Title: Rattus norvegicus Col8a1 Collagen type VIII alpha 1 chain

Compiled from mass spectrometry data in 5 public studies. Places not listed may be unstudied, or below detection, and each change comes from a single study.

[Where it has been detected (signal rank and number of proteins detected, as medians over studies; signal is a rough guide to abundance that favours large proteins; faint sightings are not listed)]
• bone marrow mesenchymal stromal cells: no. 120 of 7300 (1 study)
• cardiomyocyte-neuron co-culture: no. 1700 of 2500 (1 study)
• cardiomyocytes: no. 2600 of 5500 (1 study)

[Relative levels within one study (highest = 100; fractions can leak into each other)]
• tumor cell spheroids 100, angiotumoroids 95, microvascular fragment spheroids 10

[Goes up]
• angiotumoroid (tumor cells plus microvascular fragments) vs microvascular fragment spheroid, in angiotumoroids of primary rat breast tumor cells co-cultured with adipose-derived microvascular fragments in low-attachment culture vs spheroids of rat adipose-derived microvascular fragments grown in low-attachment culture: 9.4-fold (n=4)
• 3 days of differentiation vs undifferentiated myoblasts, in membrane-enriched fraction of rat L6 myoblast cell line differentiated into myotubes: 1.4-fold (n=3)
• 7-day myotubes vs undifferentiated myoblasts, in membrane-enriched fraction of rat L6 myoblast cell line differentiated into myotubes: 1.4-fold (n=3)